== Proteome of cultured human cells treated with Torin plus the ATR inhibitor VE-822, compared with Torin alone (1 to 290 of 580) ==

Cultured human cells from an ER-phagy experiment focused on the receptor FAM134B were treated with the mTOR inhibitor Torin to induce autophagy, with or without VE-822 (berzosertib), an inhibitor of the DNA-damage and replication-stress kinase ATR. ATR had come up in a screen for kinases downstream of mTOR that affect ER-phagy flux. Whole-cell proteomes of the two groups were compared.

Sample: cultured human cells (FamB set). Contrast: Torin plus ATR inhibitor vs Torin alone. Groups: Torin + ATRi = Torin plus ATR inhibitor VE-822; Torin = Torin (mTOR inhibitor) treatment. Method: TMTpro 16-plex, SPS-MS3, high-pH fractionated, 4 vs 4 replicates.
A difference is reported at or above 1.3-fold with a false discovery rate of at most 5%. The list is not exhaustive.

Of 8117 proteins tested, 420 were higher and 160 lower in “Torin + ATRi” than in “Torin”.

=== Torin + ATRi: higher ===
Nuclear receptor coactivator 4 (NCOA4): 8x, q=3e-07; Transmembrane protein 59 (TMEM59): 7.4x, q=9e-06; NEDD4 family-interacting protein 1 (NDFIP1): 7.3x, q=2e-06; Lysosomal-associated transmembrane protein 4A (LAPTM4A): 7.2x, q=2e-06; Zinc finger protein 114 (ZNF114): 6.3x, q=0.001; Microtubule-associated protein 1 light chain 3 beta (MAP1LC3B): 6x, q=4e-06; Interferon gamma receptor 1 (IFNGR1): 5.1x, q=0.0004; Ferritin heavy chain (FTH1): 4.7x, q=9e-07; Reticulophagy regulator 1 (RETREG1): 4.6x, q=2e-05; Gamma-aminobutyric acid receptor-associated protein (GABARAP): 4.5x, q=0.04; Sequestosome-1 (SQSTM1): 4.3x, q=3e-06; Gamma-aminobutyric acid receptor-associated protein-like 2 (GABARAPL2): 4x, q=2e-06; Integral membrane protein 2B (ITM2B): 3.9x, q=2e-06; Next to BRCA1 gene 1 protein (NBR1): 3.9x, q=4e-06.
CCN family member 3 (CCN3): 3.8x, q=3e-05; E3 ubiquitin-protein ligase RNF149 (RNF149): 3.6x, q=6e-06; Cell cycle progression protein 1 (CCPG1): 3.6x, q=1e-05; PTB domain-containing engulfment adapter protein 1 (GULP1): 3.6x, q=4e-05; Neurosecretory protein VGF (VGF): 3.6x, q=3e-06; Transmembrane glycoprotein NMB (GPNMB): 3.6x, q=3e-06; Tumor necrosis factor receptor superfamily member 10B (TNFRSF10B): 3.6x, q=0.0001; Synaptotagmin-11 (SYT11): 3.6x, q=3e-05; Integral membrane protein 2C (ITM2C): 3.6x, q=3e-06; Tumor necrosis factor ligand superfamily member 9 (TNFSF9): 3.5x, q=3e-05; Syntenin-1 (SDCBP): 3.4x, q=4e-06; Low-density lipoprotein receptor-related protein 10 (LRP10): 3.4x, q=7e-06; Glycoprotein integral membrane protein 1 (GINM1): 3.3x, q=3e-05; NEDD4 family-interacting protein 2 (NDFIP2): 3.3x, q=9e-05.
Gamma-aminobutyric acid receptor-associated protein-like 1 (GABARAPL1): 3.3x, q=3e-05; Tax1-binding protein 1 (TAX1BP1): 3.2x, q=3e-06; 3-hydroxy-3-methylglutaryl-coenzyme A reductase (HMGCR): 3.2x, q=2e-05; Progranulin (GRN): 3.2x, q=3e-05; Gamma-interferon-inducible lysosomal thiol reductase (IFI30): 3.1x, q=0.01; Amyloid beta precursor like protein 2 (APLP2): 3x, q=3e-06; Tetraspanin-10 (TSPAN10): 3x, q=5e-05; Lactadherin (MFGE8): 3x, q=2e-05; Transcription factor Maf (MAF): 3x, q=0.003; Scavenger receptor cysteine-rich domain-containing group B protein (SSC4D): 3x, q=6e-06; Heme oxygenase 1 (HMOX1): 3x, q=9e-05; Ferritin light chain (FTL): 2.9x, q=1e-05; Amyloid-beta precursor protein (APP): 2.9x, q=5e-06; CCN family member 2 (CCN2): 2.8x, q=6e-06.
Costars family protein ABRACL (ABRACL): 2.8x, q=0.02; Voltage-dependent T-type calcium channel subunit alpha-1H (CACNA1H): 2.7x, q=0.005; Tetraspanin-3 (TSPAN3): 2.7x, q=4e-05; Interleukin-7 receptor subunit alpha (IL7R): 2.6x, q=3e-05; C-type lectin domain family 2 member B (CLEC2B): 2.6x, q=3e-05; Squalene monooxygenase (SQLE): 2.6x, q=2e-05; Protein orai-2 (ORAI2): 2.5x, q=0.001; Sialin (SLC17A5): 2.5x, q=0.03; Activin receptor type-2A (ACVR2A): 2.5x, q=0.0005; Prosaposin (PSAP): 2.4x, q=0.0002; Solute carrier family 2, facilitated glucose transporter member 3 (SLC2A3): 2.4x, q=3e-05; Ceramide glucosyltransferase (UGCG): 2.4x, q=0.0008; Calcium-binding and coiled-coil domain-containing protein 1 (CALCOCO1): 2.4x, q=3e-05; Transmembrane protein 45A (TMEM45A): 2.4x, q=0.002.
Sodium-coupled neutral amino acid symporter 2 (SLC38A2): 2.4x, q=3e-05; Serine incorporator 1 (SERINC1): 2.3x, q=3e-05; Tumor necrosis factor receptor superfamily member 1A (TNFRSF1A): 2.3x, q=0.0002; Sodium-dependent neutral amino acid transporter B(0)AT2 (SLC6A15): 2.3x, q=0.002; Calsyntenin-3 (CLSTN3): 2.3x, q=0.01; Tumor necrosis factor receptor superfamily member 3 (LTBR): 2.3x, q=0.001; Cysteine-rich motor neuron 1 protein (CRIM1): 2.3x, q=3e-05; Serine incorporator 3 (SERINC3): 2.3x, q=0.0007; Ras-related protein Rab-27B (RAB27B): 2.3x, q=0.0006; Squalene synthase (FDFT1): 2.3x, q=4e-05; Interleukin-10 receptor subunit beta (IL10RB): 2.3x, q=0.001; CCAAT/enhancer-binding protein beta (CEBPB): 2.2x, q=0.0005; Tripeptidyl-peptidase 1 (TPP1): 2.2x, q=2e-05; LysM and putative peptidoglycan-binding domain-containing protein 3 (LYSMD3): 2.2x, q=0.007.
Interleukin-6 receptor subunit beta (IL6ST): 2.2x, q=0.001; Maspardin (SPG21): 2.2x, q=3e-05; Calcium-binding and coiled-coil domain-containing protein 2 (CALCOCO2): 2.2x, q=3e-05; Cathepsin L2 (CTSV): 2.2x, q=0.001; CD63 antigen (CD63): 2.2x, q=3e-05; Protein BEX1 (BEX1): 2.1x, q=0.01; Sodium-dependent phosphate transporter 1 (SLC20A1): 2.1x, q=3e-05; Delta(24)-sterol reductase (DHCR24): 2.1x, q=0.002; WW domain binding protein VOPP1 (VOPP1): 2.1x, q=0.002; Methylsterol monooxygenase 1 (MSMO1): 2.1x, q=0.003; Nidogen-1 (NID1): 2x, q=5e-05; Putative transmembrane protein INAFM2 (INAFM2): 2x, q=0.01; ADP-ribosylation factor-like protein 6-interacting protein 1 (ARL6IP1): 2x, q=0.002; Microfibril-associated glycoprotein 3 (MFAP3): 2x, q=0.007.
Glia-derived nexin (SERPINE2): 2x, q=0.002; Kinesin-like protein KIF16B (KIF16B): 2x, q=0.002; Protocadherin gamma-C3 (PCDHGC3): 2x, q=0.002; Ceramide synthase 6 (CERS6): 2x, q=0.008; Anion exchange protein 2 (SLC4A2): 2x, q=0.0003; G-protein coupled receptor family C group 5 member C (GPRC5C): 1.9x, q=0.0003; Small integral membrane protein 15 (SMIM15): 1.9x, q=0.009; Type 1 phosphatidylinositol 4,5-bisphosphate 4-phosphatase (PIP4P1): 1.9x, q=0.001; ERO1-like protein beta (ERO1B): 1.9x, q=0.002; Lysosomal protective protein (CTSA): 1.9x, q=0.004; Terminal nucleotidyltransferase 4A (TENT4A): 1.9x, q=0.001; Interleukin-13 receptor subunit alpha-1 (IL13RA1): 1.9x, q=0.006; Prostaglandin E synthase (PTGES): 1.9x, q=0.005; Membrane protein BRI3 (BRI3): 1.9x, q=0.01.
Tissue-type plasminogen activator (PLAT): 1.9x, q=0.03; Early endosome antigen 1 (EEA1): 1.9x, q=0.0001; Mucolipin-1 (MCOLN1): 1.9x, q=0.002; Testis-expressed protein 264 (TEX264): 1.8x, q=0.001; Transmembrane 7 superfamily member 3 (TM7SF3): 1.8x, q=0.001; Transmembrane protein adipocyte-associated 1 (TPRA1): 1.8x, q=0.006; Ultra-long-chain fatty acid omega-hydroxylase (CYP4F22): 1.8x, q=0.01; UDP-N-acetylhexosamine pyrophosphorylase-like protein 1 (UAP1L1): 1.8x, q=0.0009; Reticulophagy regulator 2 (RETREG2): 1.8x, q=0.03; E3 ubiquitin-protein ligase RNF185 (RNF185): 1.8x, q=0.04; Neurogenic locus notch homolog protein 1 (NOTCH1): 1.8x, q=0.009; Zinc finger FYVE domain-containing protein 1 (ZFYVE1): 1.8x, q=6e-05; Sodium- and chloride-dependent creatine transporter 1 (SLC6A8): 1.8x, q=0.01; Pleckstrin homology domain-containing family M member 1 (PLEKHM1): 1.8x, q=0.01.
Long-chain fatty acid transport protein 6 (SLC27A6): 1.8x, q=0.0008; Transmembrane protein 185B (TMEM185B): 1.8x, q=0.004; Lysosomal cobalamin transport escort protein LMBD1 (LMBRD1): 1.7x, q=0.02; Optineurin (OPTN): 1.7x, q=0.001; Class E basic helix-loop-helix protein 40 (BHLHE40): 1.7x, q=0.003; Stomatin (STOM): 1.7x, q=0.0008; Ras-related GTP-binding protein C (RRAGC): 1.7x, q=0.0004; Large neutral amino acids transporter small subunit 3 (SLC43A1): 1.7x, q=0.02; Pre-B-cell leukemia transcription factor-interacting protein 1 (PBXIP1): 1.7x, q=0.001; Probable thioesterase PNKD (PNKD): 1.7x, q=0.03; Anthrax toxin receptor 1 (ANTXR1): 1.7x, q=0.002; H(+)/Cl(-) exchange transporter 7 (CLCN7): 1.7x, q=0.02; Ras-related protein Rab-7L1 (RAB29): 1.7x, q=0.001; 3-ketodihydrosphingosine reductase (KDSR): 1.7x, q=0.01.
Ras-related GTP-binding protein A (RRAGA): 1.7x, q=0.001; Transcription factor MafG (MAFG): 1.7x, q=0.0008; Sodium-coupled neutral amino acid symporter 1 (SLC38A1): 1.7x, q=0.007; Ergosterol biosynthetic protein 28 homolog (ERG28): 1.7x, q=0.02; 5-azacytidine-induced protein 2 (AZI2): 1.7x, q=0.05; Glycerol kinase 5 (GK5): 1.7x, q=0.03; Lanosterol synthase (LSS): 1.7x, q=0.001; Ras-related protein Rab-7a (RAB7A): 1.7x, q=0.0006; Procathepsin L (CTSL): 1.7x, q=0.008; Inositol 1,4,5-trisphosphate receptor-interacting protein-like 2 (ITPRIPL2): 1.7x, q=0.01; Lysosomal cobalamin transporter ABCD4 (ABCD4): 1.7x, q=0.002; Protein sel-1 homolog 3 (SEL1L3): 1.7x, q=0.02; NPC intracellular cholesterol transporter 2 (NPC2): 1.7x, q=0.0005; Type 2 phosphatidylinositol 4,5-bisphosphate 4-phosphatase (PIP4P2): 1.7x, q=0.004.
Interferon-induced protein with tetratricopeptide repeats 2 (IFIT2): 1.7x, q=0.03; HLA class I histocompatibility antigen, alpha chain E (HLA-E): 1.7x, q=0.03; Ferric-chelate reductase 1 (FRRS1): 1.7x, q=0.03; cGMP-specific 3',5'-cyclic phosphodiesterase (PDE5A): 1.7x, q=0.002; Inositol polyphosphate 5-phosphatase K (INPP5K): 1.7x, q=0.004.

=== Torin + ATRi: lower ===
Neurobeachin (NBEA): 4.5x, q=0.007; Ribonucleoside-diphosphate reductase subunit M2 (RRM2): 2.4x, q=3e-05; Carboxypeptidase A4 (CPA4): 2.4x, q=3e-05; Histone chaperone ASF1B (ASF1B): 2.2x, q=0.003; G1/S-specific cyclin-E1 (CCNE1): 2.1x, q=0.004; Semaphorin-7A (SEMA7A): 1.9x, q=0.0004; Glycogenin-1 (GYG1): 1.9x, q=8e-05; Rho GTPase-activating protein 28 (ARHGAP28): 1.9x, q=0.01; Cell division cycle-associated protein 7 (CDCA7): 1.9x, q=0.01; Chaperone Ric-8B (RIC8B): 1.9x, q=0.03; Vesicle-associated membrane protein 1 (VAMP1): 1.8x, q=0.03; Zinc finger protein 14 homolog (ZFP14): 1.8x, q=0.004; PCNA-associated factor (PCLAF): 1.8x, q=0.002; Tuftelin (TUFT1): 1.8x, q=0.0009; Thymidine kinase, cytosolic (TK1): 1.8x, q=0.004; Endothelin-converting enzyme 1 (ECE1): 1.8x, q=0.0004; Fanconi anemia core complex-associated protein 20 (FAAP20): 1.7x, q=0.02; Thymidylate synthase (TYMS): 1.7x, q=0.002; Stathmin-3 (STMN3): 1.7x, q=0.01; Geminin (GMNN): 1.7x, q=0.02; ATP-dependent DNA helicase DDX11 (DDX11): 1.7x, q=0.02; Zinc finger protein 420 (ZNF420): 1.7x, q=0.04; Erbin (ERBIN): 1.7x, q=0.0003; RNA-binding motif, single-stranded-interacting protein 3 (RBMS3): 1.7x, q=0.002.
Coiled-coil domain-containing protein 8 (CCDC8): 1.7x, q=0.008; Protein MCM10 homolog (MCM10): 1.7x, q=0.002; MARCKS-related protein (MARCKSL1): 1.7x, q=0.05; Dual specificity protein phosphatase 9 (DUSP9): 1.7x, q=0.005; E3 ubiquitin-protein ligase UHRF1 (UHRF1): 1.7x, q=0.002; Neurotrimin (NTM): 1.6x, q=0.004; Denticleless protein homolog (DTL): 1.6x, q=0.002; DNA replication ATP-dependent helicase/nuclease DNA2 (DNA2): 1.6x, q=0.002; Maternal embryonic leucine zipper kinase (MELK): 1.6x, q=0.01; Paraneoplastic antigen Ma2 (PNMA2): 1.6x, q=0.003; Adenine nucleotide translocase lysine N-methyltransferase (ANTKMT): 1.6x, q=0.01; C-type mannose receptor 2 (MRC2): 1.6x, q=0.0004; DnaJ homolog subfamily C member 15 (DNAJC15): 1.6x, q=0.02; CUE domain-containing protein 2 (CUEDC2): 1.6x, q=0.05; Ret finger protein-like 4A-like protein 1 (RFPL4AL1): 1.6x, q=0.002; Histone RNA hairpin-binding protein (SLBP): 1.6x, q=0.04; AP-4 complex accessory subunit RUSC2 (RUSC2): 1.6x, q=0.04; Proline/serine-rich coiled-coil protein 1 (PSRC1): 1.6x, q=0.005; Leucine zipper putative tumor suppressor 1 (LZTS1): 1.6x, q=0.02; Leucine-rich repeat-containing protein 45 (LRRC45): 1.6x, q=0.006; RAD51-associated protein 1 (RAD51AP1): 1.6x, q=0.02; Collagen alpha-3(VI) chain (COL6A3): 1.5x, q=0.04; DNA-binding protein inhibitor ID-1 (ID1): 1.5x, q=0.02; IQCJ-SCHIP1 readthrough transcript protein (IQCJ-SCHIP1): 1.5x, q=0.02.
EH domain-containing protein 2 (EHD2): 1.5x, q=0.002; Dixin (DIXDC1): 1.5x, q=0.05; All trans-polyprenyl-diphosphate synthase PDSS1 (PDSS1): 1.5x, q=0.02; Deoxyuridine 5'-triphosphate nucleotidohydrolase, mitochondrial (DUT): 1.5x, q=0.01; Origin recognition complex subunit 6 (ORC6): 1.5x, q=0.006; Translation initiation factor eIF2 assembly protein (CDC123): 1.5x, q=0.006; Ubiquitin-conjugating enzyme E2 T (UBE2T): 1.5x, q=0.04; E3 ubiquitin-protein ligase RFWD3 (RFWD3): 1.5x, q=0.006; Programmed cell death protein 2 (PDCD2): 1.5x, q=0.004; Arf-GAP with SH3 domain, ANK repeat and PH domain-containing protein 3 (ASAP3): 1.5x, q=0.03; Transcription elongation factor A protein 2 (TCEA2): 1.5x, q=0.03; Melanoma-associated antigen 8 (MAGEA8): 1.5x, q=0.01; A disintegrin and metalloproteinase with thrombospondin motifs 12 (ADAMTS12): 1.5x, q=0.01; Transcription factor E2-alpha (TCF3): 1.5x, q=0.02; Fidgetin-like protein 1 (FIGNL1): 1.5x, q=0.02; DNA replication complex GINS protein PSF2 (GINS2): 1.5x, q=0.04; Lymphoid-specific helicase (HELLS): 1.5x, q=0.001; Myb-related protein B (MYBL2): 1.5x, q=0.004; Uracil-DNA glycosylase (UNG): 1.5x, q=0.02; Tropomyosin alpha-3 chain (TPM3): 1.5x, q=0.04; Melanoma-associated antigen 1 (MAGEA1): 1.5x, q=0.003; Kinetochore protein Spc24 (SPC24): 1.5x, q=0.01; Collagen alpha-1(V) chain (COL5A1): 1.5x, q=0.01; Suppressor APC domain-containing protein 2 (SAPCD2): 1.5x, q=0.006.
Transforming growth factor-beta-induced protein ig-h3 (TGFBI): 1.5x, q=0.01; Rho guanine nucleotide exchange factor 39 (ARHGEF39): 1.5x, q=0.03; Ribosomal protein S6 kinase alpha-4 (RPS6KA4): 1.5x, q=0.01; Eukaryotic translation initiation factor 5A-1 (EIF5A): 1.5x, q=0.01; Latent-transforming growth factor beta-binding protein 2 (LTBP2): 1.5x, q=0.02; Beta-catenin-interacting protein 1 (CTNNBIP1): 1.4x, q=0.04; Cell division cycle-associated 7-like protein (CDCA7L): 1.4x, q=0.02; Ubiquitin-conjugating enzyme E2 A (UBE2A): 1.4x, q=0.03; Integrin alpha-6 (ITGA6): 1.4x, q=0.003; Jun dimerization protein 2 (JDP2): 1.4x, q=0.05; MORF4 family-associated protein 1 (MRFAP1): 1.4x, q=0.01; Cytoplasmic dynein 2 intermediate chain 2 (DYNC2I2): 1.4x, q=0.02; DNA primase large subunit (PRIM2): 1.4x, q=0.004; Outer kinetochore KNL1 complex subunit ZWINT (ZWINT): 1.4x, q=0.01; Tensin-3 (TNS3): 1.4x, q=0.004; Dihydrofolate reductase (DHFR): 1.4x, q=0.04; Discoidin, CUB and LCCL domain-containing protein 1 (DCBLD1): 1.4x, q=0.04; Tropomyosin alpha-1 chain (TPM1): 1.4x, q=0.02; HIRA-interacting protein 3 (HIRIP3): 1.4x, q=0.004; Polyadenylate-binding protein-interacting protein 2 (PAIP2): 1.4x, q=0.05; Protein HGH1 homolog (HGH1): 1.4x, q=0.03; E3 ubiquitin-protein ligase TRAIP (TRAIP): 1.4x, q=0.03; Ubiquitin-conjugating enzyme E2 R1 (CDC34): 1.4x, q=0.04; HAUS augmin-like complex subunit 4 (HAUS4): 1.4x, q=0.01.
AN1-type zinc finger protein 6 (ZFAND6): 1.4x, q=0.03; Class E basic helix-loop-helix protein 41 (BHLHE41): 1.4x, q=0.03; Deoxyhypusine synthase (DHPS): 1.4x, q=0.02; Melanoma-associated antigen D1 (MAGED1): 1.4x, q=0.009; Mitochondrial import inner membrane translocase subunit Tim8 B (TIMM8B): 1.4x, q=0.05; Synaptotagmin-like protein 3 (SYTL3): 1.4x, q=0.03; ATPase family AAA domain-containing protein 2 (ATAD2): 1.4x, q=0.004; Amyloid beta precursor protein binding family B member 1 (APBB1): 1.4x, q=0.01; Protein TALPID3 (KIAA0586): 1.4x, q=0.03; Transcription factor AP-4 (TFAP4): 1.4x, q=0.01; Protein Spindly (SPDL1): 1.4x, q=0.01; Mothers against decapentaplegic homolog 3 (SMAD3): 1.4x, q=0.002; Transforming acidic coiled-coil-containing protein 3 (TACC3): 1.4x, q=0.03; Caveolae-associated protein 1 (CAVIN1): 1.4x, q=0.004; Neuronal growth regulator 1 (NEGR1): 1.4x, q=0.02; Solute carrier organic anion transporter family member 2A1 (SLCO2A1): 1.4x, q=0.02; Mitotic checkpoint serine/threonine-protein kinase BUB1 beta (BUB1B): 1.4x, q=0.009; DNA polymerase alpha subunit B (POLA2): 1.4x, q=0.02; DNA repair protein RAD51 homolog 3 (RAD51C): 1.4x, q=0.04; Phosphatase and actin regulator 4 (PHACTR4): 1.4x, q=0.02; Serine protease FAM111B (FAM111B): 1.4x, q=0.03; Bifunctional 3'-5' exonuclease/ATP-dependent helicase WRN (WRN): 1.4x, q=0.03; DNA (cytosine-5)-methyltransferase 3B (DNMT3B): 1.4x, q=0.04; Protein PALS1 (PALS1): 1.4x, q=0.002.
Protein diaphanous homolog 3 (DIAPH3): 1.4x, q=0.005; Suppressor of fused homolog (SUFU): 1.4x, q=0.05; DNA polymerase delta subunit 2 (POLD2): 1.4x, q=0.01; Triple functional domain protein (TRIO): 1.4x, q=0.007; DNA repair protein RAD51 homolog 1 (RAD51): 1.3x, q=0.02; Ribosomal RNA processing protein 36 homolog (RRP36): 1.3x, q=0.05; Stromal membrane-associated protein 1 (SMAP1): 1.3x, q=0.04; DNA polymerase epsilon subunit 4 (POLE4): 1.3x, q=0.02; Separin (ESPL1): 1.3x, q=0.02; Transcription factor RFX3 (RFX3): 1.3x, q=0.05; Helicase-like transcription factor (HLTF): 1.3x, q=0.004; Rab11 family-interacting protein 1 (RAB11FIP1): 1.3x, q=0.004; Spindle assembly abnormal protein 6 homolog (SASS6): 1.3x, q=0.01; DNA replication complex GINS protein SLD5 (GINS4): 1.3x, q=0.04; BolA-like protein 1 (BOLA1): 1.3x, q=0.04; Cyclic AMP-responsive element-binding protein 5 (CREB5): 1.3x, q=0.02; DNA primase small subunit (PRIM1): 1.3x, q=0.01; Synaptosomal-associated protein 25 (SNAP25): 1.3x, q=0.05; Fanconi anemia group J protein (BRIP1): 1.3x, q=0.005; Protein Mis18-alpha (MIS18A): 1.3x, q=0.03; Bromodomain adjacent to zinc finger domain protein 2B (BAZ2B): 1.3x, q=0.04; Leucine-rich repeat protein 1 (LRR1): 1.3x, q=0.04; Fanconi anemia group A protein (FANCA): 1.3x, q=0.05; Synaptic vesicle membrane protein VAT-1 homolog-like (VAT1L): 1.3x, q=0.04.
Tubulin beta-3 chain (TUBB3): 1.3x, q=0.05.

Among the proteins that rise most are autophagy machinery and cargo receptors: the Atg8-family proteins MAP1LC3B, GABARAP and GABARAPL2, the receptors SQSTM1, NBR1, NCOA4, CCPG1 and the ER-phagy receptor RETREG1 (FAM134B), together with ferritin heavy chain. Accumulation of such proteins can reflect impaired autophagic degradation or increased expression. Proteins of DNA replication and S phase, such as RRM2, cyclin E1, thymidylate synthase, thymidine kinase, MCM10 and GINS2, are lower, as expected when ATR inhibition disturbs replication and cell-cycle progression.